# Rattus norvegicus Srsf7 – Serine/arginine-rich splicing factor 7

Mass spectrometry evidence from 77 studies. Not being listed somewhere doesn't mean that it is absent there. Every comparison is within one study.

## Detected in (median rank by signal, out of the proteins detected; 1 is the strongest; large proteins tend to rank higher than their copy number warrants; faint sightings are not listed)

* heart primordium	no. 220 of 7200 (1 study)
* thymus	no. 210 of 3800 (1 study)
* primitive heart tube	no. 300 of 7100 (1 study)
* INS-1 cells	no. 350 of 5000 (1 study)
* lung	no. 430 of 7600 (2 studies)
* atrial cardiomyocytes	no. 340 of 4400 (1 study)
* testis	no. 340 of 4400 (2 studies, 180 to 490)
* oligodendrocyte precursor cells	no. 330 of 3400 (1 study)
* INS-1E cells	no. 500 of 6300 (2 studies, 270 to 720)
* bone marrow mesenchymal stromal cells	no. 580 of 7300 (1 study)
* NR8383 cells	no. 560 of 6000 (1 study)
* glomerulus	no. 580 of 6200 (1 study)
* cerebellum molecular layer	no. 670 of 5100 (1 study)
* astrocytes	no. 480 of 2200 (2 studies, 450 to 500)
* cultured neuronal cells	no. 810 of 6300 (1 study)
* kidney	no. 850 of 6200 (4 studies, 650 to 1500)
* C6 cells	no. 320 of 770 (1 study)
* kidney tubules	no. 970 of 5900 (1 study)
* RCS cells	no. 740 of 3400 (1 study)
* skeletal muscle	no. 780 of 3400 (1 study)
* cerebellar white matter	no. 940 of 4900 (1 study)
* heart left ventricle	no. 800 of 3300 (2 studies, 620 to 980)
* submandibular gland	no. 970 of 4700 (1 study)
* trigeminal ganglion	no. 1000 of 4800 (1 study)
* brain	no. 920 of 3600 (4 studies, 670 to 1100)
* colon	no. 660 of 1800 (1 study)
* prostate	no. 960 of 3900 (1 study)
* cortical neurons	no. 900 of 3300 (2 studies, 540 to 1300)
* heart	no. 1100 of 4400 (5 studies, 880 to 1500)
* spermatids	no. 1100 of 4200 (1 study)
* spermatocytes	no. 1100 of 4300 (1 study)
* PC12 cells	no. 1100 of 3700 (2 studies, 550 to 1600)
* spinal dorsal horn	no. 740 of 1700 (1 study)
* visual cortex	no. 790 of 1900 (1 study)
* cardiomyocytes	no. 1100 of 4000 (3 studies, 380 to 1400)
* nucleus accumbens	no. 1400 of 5900 (2 studies, 1300 to 1600)
* liver	no. 1100 of 3600 (8 studies, middle half 950 to 1300)
* right ventricle	no. 1400 of 5300 (1 study)
* cardiomyocyte-neuron co-culture	no. 960 of 2500 (1 study)
* biotube graft	no. 810 of 1600 (1 study)
* ependymal cells	no. 690 of 1100 (1 study)
* cardiac fibroblasts	no. 1100 of 2800 (1 study)
* left atrium	no. 1600 of 5600 (1 study)
* right atrium	no. 1600 of 5700 (1 study)
* left ventricle	no. 1600 of 5400 (1 study)
* neocortex	no. 1300 of 3300 (1 study)
* R28 cells	no. 1500 of 4200 (1 study)
* medial prefrontal cortex	no. 1500 of 4500 (1 study)
* medial amygdala	no. 1600 of 4500 (1 study)
* hippocampus	no. 1600 of 4600 (8 studies, middle half 1500 to 2100)
* Sertoli cells	no. 1700 of 4400 (1 study)
* frontal cortex	no. 2000 of 5800 (2 studies, 1000 to 3100)
* spinal cord	no. 2400 of 6700 (2 studies, 1400 to 3400)
* primary hepatocytes	no. 1500 of 2200 (1 study)
* neurointermediate lobe of pituitary	no. 4000 of 7400 (2 studies, 3900 to 4000)

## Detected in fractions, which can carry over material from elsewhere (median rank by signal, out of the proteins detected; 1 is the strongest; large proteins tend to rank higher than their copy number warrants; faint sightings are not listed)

* INS-1E cells, nucleus	no. 39 of 9300 (1 study)
* forebrain, nucleus	no. 14 of 850 (1 study)
* liver, microsomes	no. 360 of 5400 (1 study)
* INS-1E cells, membranes	no. 730 of 9300 (1 study)
* L6 myoblasts, membranes	no. 1600 of 6200 (1 study)

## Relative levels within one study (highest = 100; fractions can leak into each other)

* testis 100, lung 45, kidney 39, skeletal muscle 23
* fractions of INS-1E cells: nucleus 100, whole 14, membranes 4, cytoplasm 1

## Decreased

* 1 day of differentiation vs undifferentiated myoblasts, in membrane-enriched fraction of rat L6 myoblast cell line differentiated into myotubes: 1.5x (n=3)
* 3 days of differentiation vs undifferentiated myoblasts, in membrane-enriched fraction of rat L6 myoblast cell line differentiated into myotubes: 1.5x (n=3)
* 7-day myotubes vs undifferentiated myoblasts, in membrane-enriched fraction of rat L6 myoblast cell line differentiated into myotubes: 1.6x (n=3)

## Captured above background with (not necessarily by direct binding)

* UV crosslinked vs non-crosslinked, phenylephrine-treated cells, in RNA-interactome-capture pull-downs from cultured neonatal rat cardiomyocytes: 2.4x (n=2)
* Cypher-BioID2 pull-down vs BioID2 alone, in streptavidin pull-downs of biotinylated proteins from neonatal rat ventricular cardiomyocytes expressing BioID2: 5.3x (n=3)

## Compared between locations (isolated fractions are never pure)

* cardiac fibroblasts vs cardiomyocytes, in Rattus norvegicus: 1.5x higher (n=3)
* cytoplasm vs total lysate, in Rattus norvegicus INS-1E cells: 31x lower (n=3)
* membrane fraction vs total lysate, in Rattus norvegicus INS-1E cells: 3.5x lower (n=3)
* nucleus vs total lysate, in Rattus norvegicus INS-1E cells: 7.1x higher (n=3)
* tubules vs glomeruli, after ex vivo perifusion, in Rattus norvegicus: 1.9x lower (n=3)
* testis vs kidney, in Rattus norvegicus: 2.5x higher (n=4)
* testis vs liver, in Rattus norvegicus: 2.2x higher (n=3)

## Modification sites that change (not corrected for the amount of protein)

* S157 and/or S159 phosphorylation (D4A720): hyperosmotic stress vs untreated, in differentiated rat L6 myotubes: 16x lower (n=3)
* S163 phosphorylation (D4A720): hyperosmotic stress vs untreated, in differentiated rat L6 myotubes: 8.2x lower (n=3)
* S167 phosphorylation (D4A720): myocardial hypertrophy and fibrosis model vs control, in rat cardiac cells in an in vitro model of myocardial hypertrophy and fibrosis: 1.6x higher (n=3)
* S167 phosphorylation (D4A720): hyperosmotic stress vs untreated, in differentiated rat L6 myotubes: 3.6x lower (n=3)
* S187 phosphorylation (D4A720): hyperosmotic stress vs untreated, in differentiated rat L6 myotubes: 3.6x lower (n=3)
* S192 phosphorylation (D4A720): hyperosmotic stress vs untreated, in differentiated rat L6 myotubes: 2.1x lower (n=3)
* S194 phosphorylation (D4A720): hyperosmotic stress vs untreated, in differentiated rat L6 myotubes: 2.3x lower (n=3)